# Proteome of mouse 4-cell embryos (rows 1–185 of 2045)

Four-cell embryos were flushed from superovulated C57BL/6J females mated with PWK/PhJ males, about 54–56 hours after hCG. The zona pellucida was removed and whole embryos were analysed by label-free mass spectrometry. By now the embryonic genome is active, although much of the protein content is still inherited from the oocyte.

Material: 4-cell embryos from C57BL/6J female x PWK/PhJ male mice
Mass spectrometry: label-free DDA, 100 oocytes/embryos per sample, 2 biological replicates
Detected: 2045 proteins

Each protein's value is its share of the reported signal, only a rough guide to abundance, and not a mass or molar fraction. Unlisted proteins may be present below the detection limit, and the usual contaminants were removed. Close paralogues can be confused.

rank	gene	amount (%)
1	Padi6	11
2	Ldhb	10
3	Uchl1	3.4
4	Nlrp14	2.8
5	Nlrp5	2.7
6	Tle6	2
7	Dnmt1	2
8	Khdc3	1.9
9	Actg1	1.8
10	Prdx1	1.6
11	Uhrf1	1.5
12	Rps27a	1.4
13	Hspa8	1.3
14	Pkm	1.3
15	Hsp90b1	1.2
16	Tubb4b/Tubb4a	1.1
17	Ywhaz	1
18	Skp1	1
19	Tuba1c	1
20	Hsp90aa1	1
21	Pla2g4c	0.95
22	Hspa5	0.95
23	Pecr	0.84
24	Eef1a1	0.77
25	Tuba1b	0.74
26	Npm2	0.7
27	Zbed3	0.65
28	Spin1	0.64
29	G6pdx	0.64
30	Pebp1	0.6
31	Pdia3	0.57
32	Bpgm	0.57
33	Ooep	0.55
34	Prdx2	0.54
35	Nlrp4f	0.53
36	Hspd1	0.47
37	Nudt5	0.47
38	Aldh9a1	0.44
39	Gapdh	0.43
40	Sod1	0.4
41	Cltc	0.4
42	Aldh2	0.4
43	Gdpd1	0.38
44	Gyg1	0.37
45	Rdx	0.36
46	Ckb	0.35
47	Akr1b1	0.35
48	Gdi2	0.33
49	Aldh7a1	0.32
50	Aldoa	0.29
51	Mvp	0.28
52	Oas1c	0.27
53	Aass	0.26
54	Cfl1	0.26
55	Uba1	0.26
56	Ywhae	0.25
57	Atp5f1b	0.25
58	Cul1	0.25
59	Anxa7	0.24
60	Mdh2	0.24
61	Hspe1	0.24
62	Nlrp9b	0.23
63	Nsf	0.23
64	Cryl1	0.23
65	Vcp	0.23
66	Stip1	0.22
67	Calr	0.22
68	Tubb2b	0.22
69	Mtmr14	0.21
70	Akr1a1	0.21
71	Lcp1	0.21
72	Ywhaq	0.2
73	Ddb1	0.2
74	Eef2	0.19
75	Cand1	0.19
76	Atp5f1a	0.19
77	Myh9	0.18
78	Acat1	0.17
79	Plaa	0.17
80	Eno1	0.17
81	Flnb	0.17
82	Pdcd6ip	0.17
83	Ube2d3	0.16
84	Prdx4	0.16
85	P4hb	0.16
86	Paox	0.16
87	Anxa6	0.15
88	Adss2	0.15
89	Hspa4	0.15
90	Pfn1	0.15
91	St13	0.15
92	Kpnb1	0.14
93	Ecpas	0.14
94	Ppia	0.14
95	Slc25a5	0.14
96	Bcl2l10	0.14
97	Hsph1	0.13
98	Rab14	0.13
99	Canx	0.13
100	Hspa9	0.13
101	Oas1d	0.13
102	Ogdh	0.13
103	Actc1/Acta1/Actg2/…	0.13
104	Ldhc	0.13
105	Rufy1	0.12
106	Hsp90ab1	0.12
107	Ywhag	0.12
108	Dld	0.12
109	Apeh	0.12
110	Gstm5	0.12
111	Prdx5	0.11
112	Cct8	0.11
113	Pdia6	0.1
114	Cct5	0.1
115	Immt	0.1
116	Nap1l4	0.1
117	Eea1	0.1
118	Tubb5	0.099
119	Arhgdia	0.098
120	Cct2	0.098
121	Ddx19a	0.097
122	Marchf5	0.096
123	Gpi	0.095
124	Nudc	0.095
125	Dync1h1	0.095
126	Rab7a	0.094
127	Akap12	0.094
128	Calm3/Calm2/Calm1	0.092
129	Cfl2	0.091
130	Carhsp1	0.091
131	Gda	0.09
132	Gmds	0.089
133	Acox3	0.088
134	Vapa	0.088
135	Cops4	0.088
136	Ran	0.088
137	Actn4	0.088
138	Uba6	0.085
139	Pgk1	0.085
140	Tkt	0.085
141	Cct6a	0.085
142	Mif	0.085
143	Acta1/Actc1/Actg2/…	0.084
144	Nlrp4a	0.082
145	Vdac3	0.081
146	Bub1b	0.08
147	Hist1h2bp/H2bc12/H2bc4/…	0.08
148	Eloc	0.08
149	Rab1a	0.078
150	Rab2a	0.078
151	Ada	0.078
152	Wdr1	0.078
153	Eif4a1	0.078
154	Pdia4	0.078
155	Kpna2	0.078
156	Cct7	0.077
157	Ube2k	0.077
158	Ipo5	0.077
159	Thop1	0.076
160	Fabp5	0.076
161	Mecr	0.075
162	Otub1	0.075
163	Gstp1/Gstp2	0.075
164	Park7	0.074
165	Tcp1	0.073
166	Cct3	0.072
167	Dlst	0.072
168	Psmd5	0.071
169	Tbc1d15	0.07
170	Slc25a31	0.07
171	Rab11b	0.069
172	Miox	0.068
173	Dnaja2	0.068
174	Txnrd1	0.068
175	Tuba3a	0.068
176	Tpd52	0.068
177	Usp9x	0.066
178	Arg2	0.066
179	Eif5a	0.066
180	Pcna	0.066
181	Sugt1	0.065
182	Cct4	0.065
183	Ap1b1	0.065
184	Tpt1	0.065
185	Lonp1	0.063

Oocyte-derived proteins of the subcortical maternal complex (PADI6, NLRP5, TLE6, KHDC3, OOEP) and NLRP14 still rank near the top, alongside glycolytic enzymes such as lactate dehydrogenase B, pyruvate kinase, GAPDH and aldolase A. DNMT1, UHRF1 and nucleoplasmin-2 remain abundant.